**Usp16 Ubiquitin carboxyl-terminal hydrolase 16, Mus musculus**

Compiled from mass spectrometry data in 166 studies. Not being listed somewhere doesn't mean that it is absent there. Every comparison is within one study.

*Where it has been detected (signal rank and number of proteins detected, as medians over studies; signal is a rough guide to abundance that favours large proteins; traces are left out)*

- muscle stem cells: no. 600 of 6900 (1 study)
- B16-F10 cells: no. 1900 of 7400 (1 study)
- MH22a cells: no. 1900 of 6300 (1 study)
- activated CD4+ T cells: no. 1600 of 4600 (2 studies, 1400 to 1800)
- ML-1 cells: no. 2200 of 7000 (1 study)
- pancreas: no. 2500 of 7000 (3 studies, 1700 to 3100)
- bone marrow-derived macrophages: no. 2500 of 7000 (2 studies, 2300 to 2800)
- mini-oocytes: no. 2400 of 6000 (1 study)
- induced regulatory T cells: no. 1900 of 3800 (1 study)
- E0771 cells: no. 2600 of 6000 (1 study)
- MIN6 cells: no. 3200 of 8300 (1 study)
- lymph node T cells: no. 3000 of 7000 (1 study)
- mast cells: no. 2900 of 6600 (1 study)
- naive CD4+ T cells: no. 2500 of 4500 (1 study)
- hepatoma cells: no. 3500 of 8600 (1 study)
- AML cells: no. 2900 of 5600 (1 study)
- lung fibroblasts: no. 3200 of 7100 (1 study)
- activated B cells: no. 3400 of 7800 (2 studies, 3300 to 3600)
- N9 microglia: no. 3100 of 6300 (1 study)
- B cells: no. 3200 of 6800 (2 studies, 2400 to 4100)
- Ba/F3 cells: no. 2900 of 5300 (2 studies, 2700 to 3000)
- kidney: no. 3100 of 6200 (6 studies, 3000 to 4500)
- podocytes: no. 3400 of 7400 (1 study)
- liver: no. 3300 of 6400 (26 studies, middle half 2800 to 4200)
- pericytes: no. 2900 of 5000 (1 study)
- submandibular gland: no. 2600 of 3900 (1 study)
- MEF cells: no. 3000 of 5100 (1 study)
- peritoneal exudate cells: no. 2900 of 4700 (1 study)
- full-grown oocytes: no. 2700 of 4200 (1 study)
- LLC cells: no. 3100 of 5500 (1 study)
- embryonic fibroblasts: no. 3500 of 6800 (13 studies, middle half 2900 to 3900)
- sublingual gland: no. 2600 of 3900 (1 study)
- Th2 cells: no. 3600 of 7200 (2 studies, 2800 to 4400)
- heart left ventricle: no. 3100 of 5100 (1 study)
- blood progenitor cells: no. 3900 of 8300 (1 study)
- pancreatic islets: no. 3600 of 7200 (4 studies, 2400 to 4100)
- Hoxb8-derived macrophages: no. 3100 of 5100 (2 studies, 2700 to 3400)
- Paneth cells (Mus musculus with Salmonella enterica): no. 2900 of 4600 (1 study)
- colon epithelium (Mus musculus with Citrobacter rodentium): no. 3500 of 6300 (1 study)
- thymus: no. 3900 of 7900 (2 studies, 2800 to 5000)
- NSC-34 cells: no. 3500 of 6300 (1 study)
- CD8+ T cells: no. 3600 of 6800 (10 studies, middle half 3300 to 4400)
- embryo: no. 3200 of 5400 (2 studies, 3000 to 3500)
- γδT17 cells: no. 3400 of 6100 (1 study)
- spermatogonia: no. 3400 of 5900 (2 studies, 2700 to 4100)
- T cells: no. 3600 of 6800 (2 studies, 3100 to 4200)
- CGR8 cells: no. 3500 of 6000 (1 study)
- Paneth cells: no. 3000 of 4600 (1 study)
- brown adipose tissue: no. 3600 of 6300 (2 studies, 2700 to 4400)
- brain: no. 4700 of 11000 (1 study)
- B16 cells: no. 3400 of 5600 (1 study)
- colon epithelial cells: no. 3900 of 7300 (2 studies, 3100 to 4800)
- RAW264.7 cells: no. 3700 of 6200 (1 study)
- CD4+ T cells: no. 4000 of 7200 (4 studies, 3700 to 5300)
- pluripotent stem cells: no. 3900 of 7000 (1 study)
- IMG microglial cells: no. 4200 of 7700 (2 studies)
- small intestine epithelium: no. 3300 of 4900 (1 study)
- embryonic stem cells: no. 4000 of 7200 (7 studies, 2600 to 4500)
- iKras PDAC cells: no. 3400 of 5100 (1 study)
- cytotoxic T cells: no. 3900 of 6600 (5 studies, 1300 to 4000)
- Hoxb8 progenitor cells: no. 3300 of 4800 (1 study)
- pancreatic cancer cells: no. 4100 of 7100 (1 study)
- intestine: no. 4300 of 7800 (2 studies, 3900 to 4700)
- gastruloids: no. 3600 of 5500 (1 study)
- tenocytes: no. 3900 of 6200 (1 study)
- spinal cord macrophages: no. 4500 of 8400 (1 study)
- cortical astrocytes: no. 4000 of 6500 (1 study)
- glomerulus: no. 4200 of 7200 (2 studies, 2900 to 5500)
- fibroblasts: no. 4400 of 7900 (1 study)
- primary myoblasts: no. 3800 of 6000 (1 study)
- testis: no. 4600 of 8500 (4 studies, 3600 to 5700)
- immortalized bone marrow-derived macrophages: no. 4000 of 6300 (1 study)
- C2C12 cells: no. 4300 of 7200 (1 study)
- hepatocytes: no. 4400 of 7700 (2 studies, 3500 to 5300)
- paw skin: no. 4200 of 6900 (2 studies, 3900 to 4400)
- lung adenocarcinoma cells: no. 3800 of 5500 (1 study)
- NIH-3T3 cells: no. 4200 of 6800 (2 studies, 4100 to 4300)
- head: no. 3900 of 5800 (1 study)
- Neuro-2a cells: no. 4300 of 7200 (2 studies, 4100 to 4600)
- diaphragm: no. 4000 of 6100 (1 study)
- colon: no. 5100 of 9400 (2 studies, 4800 to 5300)
- BV-2 cells: no. 4800 of 8100 (1 study)
- Hepa 1-6 cells: no. 4700 of 7800 (1 study)
- MutuDC cells: no. 4300 of 6400 (1 study)
- somites: no. 4700 of 7500 (1 study)
- posterior presomitic mesoderm: no. 4600 of 7400 (1 study)
- lung: no. 4600 of 6600 (3 studies, 4300 to 6500)
- microglia: no. 4900 of 7400 (1 study)
- anterior presomitic mesoderm: no. 5000 of 7500 (1 study)
- visceral adipose tissue: no. 5500 of 8700 (1 study)
- glomeruli: no. 5800 of 9700 (1 study)
- dorsal root ganglion: no. 5500 of 8800 (2 studies, 5200 to 5800)
- subcutaneous adipose tissue: no. 5600 of 8700 (1 study)
- stomach: no. 5300 of 7700 (1 study)
- spleen: no. 5600 of 8100 (3 studies, 3100 to 6000)

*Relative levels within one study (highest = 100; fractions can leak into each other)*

- blastocyst 100, 8-cell embryo 90, morula 88, 4-cell embryo 53, down to MII oocytes 40
- liver 100, kidney 82, brain 48
- fractions of neural stem cells: cytosol 100, whole 55, nucleus 43

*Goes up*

- primary B cells from mouse lymph nodes, activated in culture; LPS + IL-4 stimulation vs naive: 2.4x (n=3)
- primary B cells from mouse lymph nodes; activated vs naive: 2.7x (n=3)
- CD19+ B cells sorted from lymph nodes of adult C57BL/6 mice; LPS and IL-4 (24 h) vs naive: 2.3x (n=3)
- B cells purified from lymph nodes of adult C57BL/6 mice; anti-CD40 + IL-4 (40 h) vs naive: 2x (n=3)
- B cells purified from lymph nodes of adult C57BL/6 mice; anti-IgM (40 h) vs naive: 1.9x (n=3)
- B cells purified from lymph nodes of adult C57BL/6 mice; anti-IgM + anti-CD40 (40 h) vs naive: 2.4x (n=3)
- B cells purified from lymph nodes of adult C57BL/6 mice; anti-IgM + anti-CD40 + IL-4 (40 h) vs naive: 2.2x (n=3)
- B cells purified from lymph nodes of adult C57BL/6 mice; anti-IgM + IL-4 (40 h) vs naive: 1.9x (n=3)
- membrane fraction of bone marrow cells from INR leukemic mice co-cultured with bone marrow endothelial cells; Compound 27 Elovl1 inhibitor (7 days) vs vehicle: 2x (n=3)
- primary CD4+ T cells from mice transduced with an empty vector; CD3/CD28 activation for 48 h vs non-stimulated, empty vector: 1.5x (n=4)
- CD8+ T cells from wild-type mice; CD3/CD28 stimulation for 48 h vs not stimulated, Foxk1 knockout: 1.5x (n=4)
- cultured mouse cells with wild-type ZNG1; Beng50 vs untreated, wild-type cells: quantified only in WT Beng50 (n=4)
- cultured mouse cells with mutant ZNG1 vs cultured mouse cells with wild-type ZNG1; ZNG1 mutant vs wild type, both with Beng50: 2.2x (n=4)
- cultured mouse keratinocytes co-cultured with dermal fibroblasts; Foxn1 overexpression vs GFP control, both in normoxia: 1.9x
- cultured mouse keratinocytes co-cultured with dermal fibroblasts; Foxn1 overexpression vs GFP control, both in hypoxia: 1.8x
- oocyte-like cells (mini-oocytes) induced in culture from mouse embryonic stem cells vs fully grown oocytes collected from ovaries of mice; 4F mini-oocytes (day 21) vs in vivo fully grown oocytes: 2x (n=3)
- oocytes isolated from mouse ovaries; postnatal day 5 vs day 2: 1.6x (n=6)
- primary hepatocytes isolated from liver of adult male C57BL/6NTac mice and 2D-cultured vs liver of adult male C57BL/6NTac mice; 24 h 2D culture of primary hepatocytes vs whole liver: 2x (n=8)
- sorted male germ cells from mouse testis; round spermatids vs late diplotene spermatocytes: 3.4x (n=3)
- sorted male germ cells from mouse testis; zygotene vs leptotene spermatocytes: 2.6x (n=3)

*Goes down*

- mouse E14Tg2a embryonic stem cells; serum/LIF steady state vs 2iL ground state: quantified only in 2iL ground state (n=3)
- mouse E14Tg2a embryonic stem cells; epiblast-like stem cells (72 h) vs 2iL ground state: quantified only in 2iL ground state (n=3)
- mouse embryonic fibroblast (MEF) cells; osmotic stress (sucrose 450 mosm/L, 24 h) vs control medium, both Bpgm knockdown: 1.7x (n=5)
- oocytes isolated from mouse ovaries; postnatal day 15 vs day 10: 2x (n=6)
- testes of adult mice; Mov10l1 conditional knockout vs littermate control: 3.4x (n=5)

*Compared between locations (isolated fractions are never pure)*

- Mus musculus; kidney vs brain: 1.7x higher (n=2)
- Mus musculus; liver vs brain: 2.1x higher (n=2)
- mouse neural stem cells; nucleus vs cytosol: 2.3x lower (n=4)

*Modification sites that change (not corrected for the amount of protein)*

- S414 phosphorylation (Q99LG0): mouse Ba/F3 pro-B cells expressing JAK2; ruxolitinib and EPO vs EPO alone, wild-type JAK2: 2.4x lower (n=4)
- S531 phosphorylation (Q99LG0): ULK1/ULK2 double knockout mouse embryonic fibroblasts; HBSS starvation (1 h) vs fed DMEM, in ULK1-re-expressing cells: 1.8x higher (n=5)